**Bos taurus SPECC1L, Cytospin-A**

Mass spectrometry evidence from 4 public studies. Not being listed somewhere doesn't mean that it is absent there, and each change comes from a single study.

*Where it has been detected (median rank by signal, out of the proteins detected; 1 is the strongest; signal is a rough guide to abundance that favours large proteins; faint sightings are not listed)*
- 4-6 cell embryo | #1100 of 1600 (1 study)
- arcuate nucleus | #2600 of 4300 (1 study)
- testis | #2700 of 4400 (1 study)
- granulosa cells | #2700 of 4100 (1 study)